**Cytochrome P450 family 2 subfamily B member 6A (CYP2B6B) in Sus scrofa [A0A287AT24]**

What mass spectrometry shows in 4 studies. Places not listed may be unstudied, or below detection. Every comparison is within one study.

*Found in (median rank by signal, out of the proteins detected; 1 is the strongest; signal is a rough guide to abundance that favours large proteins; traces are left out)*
lung [rank 800 of 4600 (1 study)]
lung [rank 1900 of 6100 (1 study)]
heart [rank 1200 of 2400 (1 study)]
kidney [rank 1500 of 3300 (1 study)]